# Protein abundance in human K562 leukemia cells [1-324 of 7457]

K562 is a chronic myeloid leukemia line in blast crisis that grows in suspension and has some erythroid features. It was profiled in a panel of cancer lines compared for their content of the CDP-diacylglycerol synthases CDS1 and CDS2.

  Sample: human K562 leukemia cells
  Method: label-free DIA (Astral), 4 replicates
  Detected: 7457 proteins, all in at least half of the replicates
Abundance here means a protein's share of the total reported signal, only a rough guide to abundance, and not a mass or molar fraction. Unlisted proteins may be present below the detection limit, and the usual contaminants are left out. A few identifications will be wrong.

gene,protein,share (%),seen in
H4C1,Histone H4,2.1,4/4
EEF1A2/EEF1A1P5/EEF1A1,Elongation factor 1-alpha 2,1.5,4/4
H1-6/H1-2/H1-3/…,Histone H1t,1.4,4/4
ENO1,Alpha-enolase,1.4,4/4
UBA52/RPS27A/UBB/…,Ubiquitin-ribosomal protein eL40 fusion protein,1.3,4/4
NPM1,Nucleophosmin,1.2,4/4
H1-2/H1-3/H1-4,Histone H1.2,0.94,4/4
H3-7/H3-4/H3-3A/…,Histone H3-7,0.93,4/4
H2AC11/H2AC12/H2AC14/…,Histone H2A type 1,0.71,4/4
TUBA1C/TUBA1A,Tubulin alpha-1C chain,0.71,4/4
HSP90AB1,Heat shock protein HSP 90-beta,0.7,4/4
ACTB/ACTG1,"Actin, cytoplasmic 1",0.7,4/4
HNRNPA2B1,Heterogeneous nuclear ribonucleoproteins A2/B1,0.67,4/4
ALDOA,Fructose-bisphosphate aldolase A,0.59,4/4
HSP90AA1,Heat shock protein HSP 90-alpha,0.54,4/4
PRDX1,Peroxiredoxin-1,0.52,4/4
GAPDH,Glyceraldehyde-3-phosphate dehydrogenase,0.51,4/4
VIM,Vimentin,0.48,4/4
BLVRB,Flavin reductase (NADPH),0.46,4/4
HSPE1,"10 kDa heat shock protein, mitochondrial",0.45,4/4
RAN,GTP-binding nuclear protein Ran,0.43,4/4
HSPD1,"60 kDa heat shock protein, mitochondrial",0.42,4/4
PPIA,Peptidyl-prolyl cis-trans isomerase A,0.4,4/4
RANBP1,Ran-specific GTPase-activating protein,0.4,4/4
MDH2,"Malate dehydrogenase, mitochondrial",0.39,4/4
HMGA1,High mobility group protein HMG-I/HMG-Y,0.39,4/4
EEF1A1P5/EEF1A1,Putative elongation factor 1-alpha-like 3,0.38,4/4
HSPA8,Heat shock cognate 71 kDa protein,0.38,4/4
HSPA1L/HSPA1A/HSPA1B,Heat shock 70 kDa protein 1-like,0.36,4/4
TXN,Thioredoxin,0.35,4/4
RPL31,Large ribosomal subunit protein eL31,0.33,4/4
LDHB,L-lactate dehydrogenase B chain,0.33,4/4
TPI1,Triosephosphate isomerase,0.33,4/4
HNRNPU,Heterogeneous nuclear ribonucleoprotein U,0.33,4/4
ANXA1,Annexin A1,0.32,4/4
EEF2,Elongation factor 2,0.32,4/4
RPS20,Small ribosomal subunit protein uS10,0.32,4/4
HNRNPA1/HNRNPA1L2,Heterogeneous nuclear ribonucleoprotein A1,0.31,4/4
RPSA/RPSA2,Small ribosomal subunit protein uS2,0.31,4/4
RPS19,Small ribosomal subunit protein eS19,0.29,4/4
H3-4/H3-3A/H3C1/…,Histone H3.1t,0.28,4/4
H1-5,Histone H1.5,0.28,4/4
TUBB,Tubulin beta chain,0.27,4/4
RPL13,Large ribosomal subunit protein eL13,0.27,4/4
HSPA1A/HSPA1B,Heat shock 70 kDa protein 1A,0.27,4/4
HNRNPM,Heterogeneous nuclear ribonucleoprotein M,0.26,4/4
HMGB1/HMGB1P1,High mobility group protein B1,0.26,4/4
PFN1,Profilin-1,0.26,4/4
RPS3A,Small ribosomal subunit protein eS1,0.25,4/4
GSTP1,Glutathione S-transferase P,0.25,4/4
HNRNPA3,Heterogeneous nuclear ribonucleoprotein A3,0.25,4/4
CLIC1,Chloride intracellular channel protein 1,0.25,4/4
RPL7,Large ribosomal subunit protein uL30,0.25,4/4
NCL,Nucleolin,0.24,4/4
TUBA4A,Tubulin alpha-4A chain,0.24,4/4
RPLP2,Large ribosomal subunit protein P2,0.24,4/4
RPS3,Small ribosomal subunit protein uS3,0.23,4/4
HSPA9,"Stress-70 protein, mitochondrial",0.23,4/4
RPS7,Small ribosomal subunit protein eS7,0.23,4/4
RPL19,Large ribosomal subunit protein eL19,0.23,4/4
RPS9,Small ribosomal subunit protein uS4,0.23,4/4
RPL7A,Large ribosomal subunit protein eL8,0.23,4/4
RPL21,Large ribosomal subunit protein eL21,0.22,4/4
RPS25,Small ribosomal subunit protein eS25,0.22,4/4
RPS14,Small ribosomal subunit protein uS11,0.22,4/4
RPS18,Small ribosomal subunit protein uS13,0.22,4/4
RPS13,Small ribosomal subunit protein uS15,0.22,4/4
RPL6,Large ribosomal subunit protein eL6,0.22,4/4
H2AZ1/H2AZ2,Histone H2A.Z,0.21,4/4
SHMT2,"Serine hydroxymethyltransferase, mitochondrial",0.21,4/4
ATP5F1A,"ATP synthase F(1) complex subunit alpha, mitochondrial",0.21,4/4
CCT8,T-complex protein 1 subunit theta,0.21,4/4
MSN,Moesin,0.21,4/4
RPS27/RPS27L,Small ribosomal subunit protein eS27,0.21,4/4
RPL4,Large ribosomal subunit protein uL4,0.21,4/4
RPS2,Small ribosomal subunit protein uS5,0.21,4/4
KRT8,"Keratin, type II cytoskeletal 8",0.21,4/4
COMT,Catechol O-methyltransferase,0.2,4/4
RPS6,Small ribosomal subunit protein eS6,0.2,4/4
HSPA5,Endoplasmic reticulum chaperone BiP,0.2,4/4
HNRNPK,Heterogeneous nuclear ribonucleoprotein K,0.2,4/4
PRDX6,Peroxiredoxin-6,0.2,4/4
RPL10A,Large ribosomal subunit protein uL1,0.19,4/4
PTMA,Prothymosin alpha,0.19,4/4
HNRNPL,Heterogeneous nuclear ribonucleoprotein L,0.19,4/4
RPL18,Large ribosomal subunit protein eL18,0.19,4/4
PRDX2,Peroxiredoxin-2,0.19,4/4
TUFM,"Elongation factor Tu, mitochondrial",0.18,4/4
CFL1,Cofilin-1,0.18,4/4
RPS28,Small ribosomal subunit protein eS28,0.18,4/4
HNRNPD,Heterogeneous nuclear ribonucleoprotein D0,0.18,4/4
CCT4,T-complex protein 1 subunit delta,0.18,4/4
TAGLN2,Transgelin-2,0.18,4/4
RPS23,Small ribosomal subunit protein uS12,0.18,4/4
PGK1,Phosphoglycerate kinase 1,0.18,4/4
CSE1L,Exportin-2,0.18,4/4
RPS11,Small ribosomal subunit protein uS17,0.18,4/4
CCT6A,T-complex protein 1 subunit zeta,0.18,4/4
RPL28,Large ribosomal subunit protein eL28,0.17,4/4
RPL22,Large ribosomal subunit protein eL22,0.17,4/4
RPL34,Large ribosomal subunit protein eL34,0.17,4/4
EEF1G,Elongation factor 1-gamma,0.17,4/4
TALDO1,Transaldolase,0.17,4/4
SET/SETSIP,Protein SET,0.17,4/4
FAU,Ubiquitin-like FUBI-ribosomal protein eS30 fusion protein,0.17,4/4
RPL11,Large ribosomal subunit protein uL5,0.17,4/4
ATP5F1B,"ATP synthase F(1) complex subunit beta, mitochondrial",0.16,4/4
RPL24,Large ribosomal subunit protein eL24,0.16,4/4
RPL23A,Large ribosomal subunit protein uL23,0.16,4/4
PDIA3,Protein disulfide-isomerase A3,0.16,4/4
RPL27,Large ribosomal subunit protein eL27,0.16,4/4
RPL12,Large ribosomal subunit protein uL11,0.16,4/4
RPL23,Large ribosomal subunit protein uL14,0.16,4/4
STMN1,Stathmin,0.16,4/4
RPL5,Large ribosomal subunit protein uL18,0.16,4/4
RPS8,Small ribosomal subunit protein eS8,0.16,4/4
CCT2,T-complex protein 1 subunit beta,0.16,4/4
RPS16,Small ribosomal subunit protein uS9,0.16,4/4
RPL30,Large ribosomal subunit protein eL30,0.16,4/4
RACK1,Small ribosomal subunit protein RACK1,0.16,4/4
PSMA2,Proteasome subunit alpha type-2,0.16,4/4
MIF,Macrophage migration inhibitory factor,0.15,4/4
RPL18A,Large ribosomal subunit protein eL20,0.15,4/4
HMGB2,High mobility group protein B2,0.15,4/4
RPS15A,Small ribosomal subunit protein uS8,0.15,4/4
YWHAZ,14-3-3 protein zeta/delta,0.15,4/4
SUMO3/SUMO2/SUMO4,Small ubiquitin-related modifier 3,0.15,4/4
PPIB,Peptidyl-prolyl cis-trans isomerase B,0.15,4/4
VDAC2,Non-selective voltage-gated ion channel VDAC2,0.14,4/4
VDAC1,Non-selective voltage-gated ion channel VDAC1,0.14,4/4
RPL8,Large ribosomal subunit protein uL2,0.14,4/4
PAICS,Bifunctional phosphoribosylaminoimidazole carboxylase/phosphoribosylaminoimidazole succinocarboxamide synthetase,0.14,4/4
RPL3,Large ribosomal subunit protein uL3,0.14,4/4
LDHA,L-lactate dehydrogenase A chain,0.14,4/4
PA2G4,Proliferation-associated protein 2G4,0.14,4/4
PGD,"6-phosphogluconate dehydrogenase, decarboxylating",0.14,4/4
C1QBP,"Complement component 1 Q subcomponent-binding protein, mitochondrial",0.14,4/4
RPL17,Large ribosomal subunit protein uL22,0.14,4/4
TPM3,Tropomyosin alpha-3 chain,0.14,4/4
MDH1,"Malate dehydrogenase, cytoplasmic",0.14,4/4
RPLP0/RPLP0P6,Large ribosomal subunit protein uL10,0.14,4/4
CCT5,T-complex protein 1 subunit epsilon,0.14,4/4
HINT1,Adenosine 5'-monophosphoramidase HINT1,0.14,4/4
H2BC13/H2BC5/H2BC14/…,Histone H2B type 1-L,0.13,4/4
RPL29,Large ribosomal subunit protein eL29,0.13,4/4
STMN2,Stathmin-2,0.13,3/4
SFPQ,"Splicing factor, proline- and glutamine-rich",0.13,4/4
ANXA2/ANXA2P2,Annexin A2,0.13,4/4
CANX,Calnexin,0.13,4/4
H2AC21,Histone H2A type 2-B,0.13,4/4
KRT18,"Keratin, type I cytoskeletal 18",0.13,4/4
YWHAG,14-3-3 protein gamma,0.13,4/4
EZR,Ezrin,0.12,4/4
SUB1,Activated RNA polymerase II transcriptional coactivator p15,0.12,4/4
SERBP1,SERPINE1 mRNA-binding protein 1,0.12,4/4
GDI2,Rab GDP dissociation inhibitor beta,0.12,4/4
SNRPGP15/SNRPG,Putative small nuclear ribonucleoprotein G-like protein 15,0.12,4/4
CCT3,T-complex protein 1 subunit gamma,0.12,4/4
FSCN1,Fascin,0.12,4/4
RPL14,Large ribosomal subunit protein eL14,0.12,4/4
ASNS,Asparagine synthetase [glutamine-hydrolyzing],0.12,4/4
SOD1,Superoxide dismutase [Cu-Zn],0.12,4/4
HNRNPC,Heterogeneous nuclear ribonucleoproteins C1/C2,0.12,4/4
ANP32B,Acidic leucine-rich nuclear phosphoprotein 32 family member B,0.12,4/4
EEF1D,Elongation factor 1-delta,0.12,4/4
YWHAE,14-3-3 protein epsilon,0.12,4/4
AHCY,Adenosylhomocysteinase,0.12,4/4
P4HB,Protein disulfide-isomerase,0.12,4/4
CCT7,T-complex protein 1 subunit eta,0.12,4/4
SSB,Lupus La protein,0.11,4/4
PHB2,Prohibitin-2,0.11,4/4
YWHAB,14-3-3 protein beta/alpha,0.11,4/4
PSMB5,Proteasome subunit beta type-5,0.11,4/4
RPL26/RPL26L1,Large ribosomal subunit protein uL24,0.11,4/4
WARS1,"Tryptophan--tRNA ligase, cytoplasmic",0.11,4/4
EIF4A1,Eukaryotic initiation factor 4A-I,0.11,4/4
HSPB1,Heat shock protein beta-1,0.11,4/4
NME2/NME2P1,Nucleoside diphosphate kinase B,0.11,4/4
TUBB4B,Tubulin beta-4B chain,0.11,4/4
RPS21,Small ribosomal subunit protein eS21,0.11,4/4
PARK7,Parkinson disease protein 7,0.11,4/4
RPS17,Small ribosomal subunit protein eS17,0.11,4/4
EIF5A2/EIF5A/EIF5AL1,Eukaryotic translation initiation factor 5A-2,0.11,4/4
ALYREF,THO complex subunit 4,0.11,4/4
EIF5A/EIF5AL1,Eukaryotic translation initiation factor 5A-1,0.11,4/4
LGALS1,Galectin-1,0.11,4/4
VCP,Transitional endoplasmic reticulum ATPase,0.11,4/4
PTBP1,Polypyrimidine tract-binding protein 1,0.11,4/4
GPI,Glucose-6-phosphate isomerase,0.11,4/4
UBE2L3/UBE2L5,Ubiquitin-conjugating enzyme E2 L3,0.1,4/4
RPS12,Small ribosomal subunit protein eS12,0.1,4/4
ANXA5,Annexin A5,0.1,4/4
NOLC1,Nucleolar and coiled-body phosphoprotein 1,0.1,4/4
PKM,Pyruvate kinase PKM,0.1,4/4
RPL13A,Large ribosomal subunit protein uL13,0.1,4/4
RHOA/RHOC,Transforming protein RhoA,0.1,4/4
HMGN1,Non-histone chromosomal protein HMG-14,0.1,4/4
RPS5,Small ribosomal subunit protein uS7,0.1,4/4
DHX9,ATP-dependent RNA helicase A,0.1,4/4
SNRPD3,Small nuclear ribonucleoprotein Sm D3,0.1,4/4
TKT,Transketolase,0.1,4/4
FH,"Fumarate hydratase, mitochondrial",0.099,4/4
DDX5,Probable ATP-dependent RNA helicase DDX5,0.099,4/4
RPL35A,Large ribosomal subunit protein eL33,0.099,4/4
H3-3A,Histone H3.3,0.098,3/4
HSP90B1,Endoplasmin,0.098,4/4
RPS29,Small ribosomal subunit protein uS14,0.098,4/4
H2AX,Histone H2AX,0.098,4/4
VAPA,Vesicle-associated membrane protein-associated protein A,0.097,4/4
DDX21,Nucleolar RNA helicase 2,0.097,4/4
FUS,RNA-binding protein FUS,0.097,4/4
RPL36AL/RPL36A,Ribosomal protein eL42-like,0.096,4/4
TCP1,T-complex protein 1 subunit alpha,0.096,4/4
NONO,Non-POU domain-containing octamer-binding protein,0.096,4/4
NAP1L1,Nucleosome assembly protein 1-like 1,0.096,4/4
LRRC59,Leucine-rich repeat-containing protein 59,0.096,4/4
RCC2,Protein RCC2,0.096,4/4
CACYBP,Calcyclin-binding protein,0.095,4/4
SND1,Staphylococcal nuclease domain-containing protein 1,0.092,4/4
NUDC,Nuclear migration protein nudC,0.091,4/4
RPS10,Small ribosomal subunit protein eS10,0.088,4/4
MCM4,DNA replication licensing factor MCM4,0.088,4/4
ARHGDIA,Rho GDP-dissociation inhibitor 1,0.088,4/4
SSBP1,"Single-stranded DNA-binding protein, mitochondrial",0.088,4/4
PHB1,Prohibitin 1,0.087,4/4
ARF1/ARF3,ADP-ribosylation factor 1,0.087,4/4
TRIM28,Transcription intermediary factor 1-beta,0.086,4/4
SUMO2,Small ubiquitin-related modifier 2,0.085,4/4
LMNB1,Lamin-B1,0.085,4/4
SRSF3,Serine/arginine-rich splicing factor 3,0.085,4/4
CALR,Calreticulin,0.085,4/4
RPL9,Large ribosomal subunit protein uL6,0.085,4/4
GART,Trifunctional purine biosynthetic protein adenosine-3,0.084,4/4
SNRPD2,Small nuclear ribonucleoprotein Sm D2,0.084,4/4
PARP1,Poly [ADP-ribose] polymerase 1,0.084,4/4
PEBP1,Phosphatidylethanolamine-binding protein 1,0.083,4/4
ACTN4,Alpha-actinin-4,0.083,4/4
RPS15,Small ribosomal subunit protein uS19,0.082,4/4
RPL36,Large ribosomal subunit protein eL36,0.081,4/4
PHGDH,D-3-phosphoglycerate dehydrogenase,0.08,4/4
RPL32,Large ribosomal subunit protein eL32,0.08,4/4
CBX3,Chromobox protein homolog 3,0.08,4/4
YARS1,"Tyrosine--tRNA ligase, cytoplasmic",0.08,4/4
CAP1,Adenylyl cyclase-associated protein 1,0.079,4/4
FLNA,Filamin-A,0.079,4/4
TIMM50,Mitochondrial import inner membrane translocase subunit TIM50,0.079,4/4
KARS1,Lysine--tRNA ligase,0.079,4/4
MAPRE1,Microtubule-associated protein RP/EB family member 1,0.078,4/4
SRSF7,Serine/arginine-rich splicing factor 7,0.078,4/4
PSMA1,Proteasome subunit alpha type-1,0.077,4/4
ALDH1A2,Retinal dehydrogenase 2,0.077,4/4
XRCC6,X-ray repair cross-complementing protein 6,0.077,4/4
CS,"Citrate synthase, mitochondrial",0.077,4/4
RAP1A/RAP1B/RAP1BL,Ras-related protein Rap-1A,0.077,4/4
DLD,"Dihydrolipoyl dehydrogenase, mitochondrial",0.077,4/4
CDC37,Hsp90 co-chaperone Cdc37,0.077,4/4
FBL,rRNA 2'-O-methyltransferase fibrillarin,0.077,4/4
RPL35,Large ribosomal subunit protein uL29,0.076,4/4
AARS1,"Alanine--tRNA ligase, cytoplasmic",0.076,4/4
CROCC,Rootletin,0.076,3/4
EEF1B2,Elongation factor 1-beta,0.075,4/4
HSPA4,Heat shock 70 kDa protein 4,0.075,4/4
SRSF1,Serine/arginine-rich splicing factor 1,0.075,4/4
TAF15,TATA-binding protein-associated factor 2N,0.075,4/4
KPNB1,Importin subunit beta-1,0.074,4/4
CBS,Cystathionine beta-synthase,0.074,4/4
ETFA,"Electron transfer flavoprotein subunit alpha, mitochondrial",0.073,4/4
EPRS1,Bifunctional glutamate/proline--tRNA ligase,0.073,4/4
PSMD2,26S proteasome non-ATPase regulatory subunit 2,0.073,4/4
IMPDH2,Inosine-5'-monophosphate dehydrogenase 2,0.072,4/4
HNRNPF,Heterogeneous nuclear ribonucleoprotein F,0.071,4/4
TUBA8/TUBA1C/TUBA3E/…,Tubulin alpha-8 chain,0.071,4/4
H2BK1/H2BC26,Histone H2B type 2-K1,0.071,3/4
PSAT1,Phosphoserine aminotransferase,0.07,4/4
HNRNPAB,Heterogeneous nuclear ribonucleoprotein A/B,0.07,4/4
H2BC26/H2BC20P/H2BC19P,Histone H2B type 3-B,0.069,4/4
GOT2,"Aspartate aminotransferase, mitochondrial",0.069,4/4
ANP32A,Acidic leucine-rich nuclear phosphoprotein 32 family member A,0.068,4/4
EIF2S1,Eukaryotic translation initiation factor 2 subunit 1,0.067,4/4
LMNA,Prelamin-A/C,0.067,4/4
ETFB,Electron transfer flavoprotein subunit beta,0.067,4/4
ATIC,Bifunctional purine biosynthesis protein ATIC,0.067,4/4
PRDX3,"Thioredoxin-dependent peroxide reductase, mitochondrial",0.067,4/4
ABCB6,ATP-binding cassette sub-family B member 6,0.067,4/4
CLTC,Clathrin heavy chain 1,0.066,4/4
UBA1,Ubiquitin-like modifier-activating enzyme 1,0.066,4/4
PCMT1,Protein-L-isoaspartate(D-aspartate) O-methyltransferase,0.066,4/4
GSPT1/GSPT2,Eukaryotic peptide chain release factor GTP-binding subunit ERF3A,0.066,4/4
CKB,Creatine kinase B-type,0.066,4/4
VCL,Vinculin,0.065,4/4
PTMS,Parathymosin,0.065,4/4
TRAP1,"Heat shock protein 75 kDa, mitochondrial",0.065,4/4
RTN3,Reticulon-3,0.065,4/4
ELAVL1,ELAV-like protein 1,0.065,4/4
PSMA5,Proteasome subunit alpha type-5,0.064,4/4
NARS1,"Asparagine--tRNA ligase, cytoplasmic",0.064,4/4
RAB10,Ras-related protein Rab-10,0.064,4/4
SLC25A3,Solute carrier family 25 member 3,0.064,4/4
EDF1,Endothelial differentiation-related factor 1,0.064,4/4
CORO1C,Coronin-1C,0.063,4/4
STIP1,Stress-induced-phosphoprotein 1,0.063,4/4
PDF,"Peptide deformylase, mitochondrial",0.063,4/4
PPA1,Inorganic pyrophosphatase,0.063,4/4
CYCS,Cytochrome c,0.063,4/4
UBE2N/UBE2NL,Ubiquitin-conjugating enzyme E2 N,0.062,4/4
SH3BGRL3,SH3 domain-binding glutamic acid-rich-like protein 3,0.062,4/4
HNRNPH3,Heterogeneous nuclear ribonucleoprotein H3,0.062,4/4
FEN1,Flap endonuclease 1,0.062,4/4
ACLY,ATP-citrate synthase,0.061,4/4
H1-10,Histone H1.10,0.061,4/4
FASN,Fatty acid synthase,0.061,4/4
COX4I1,"Cytochrome c oxidase subunit 4 isoform 1, mitochondrial",0.061,4/4
RPL37A,Large ribosomal subunit protein eL43,0.061,4/4
RPN1,Dolichyl-diphosphooligosaccharide--protein glycosyltransferase subunit 1,0.061,4/4
SLC7A5,Large neutral amino acids transporter small subunit 1,0.061,4/4
NACA,"Nascent polypeptide-associated complex subunit alpha, muscle-specific form",0.06,4/4
PABPC1/PABPC3,Polyadenylate-binding protein 1,0.06,4/4
PSMB1,Proteasome subunit beta type-1,0.06,4/4
NANS,N-acetylneuraminate-9-phosphate synthase,0.06,4/4
GLO1,Lactoylglutathione lyase,0.06,4/4
PPP2R1A,Serine/threonine-protein phosphatase 2A 65 kDa regulatory subunit A alpha isoform,0.06,4/4
RAC1/RAC3/RAC2,Ras-related C3 botulinum toxin substrate 1,0.059,4/4
EIF3I,Eukaryotic translation initiation factor 3 subunit I,0.059,4/4
KRT19,"Keratin, type I cytoskeletal 19",0.059,4/4

Histones lead the list, as often seen in small, rapidly dividing blood-derived cells with little cytoplasm. The erythroid enzyme BLVRB ranks among the top proteins, in keeping with the erythroleukemic character of K562.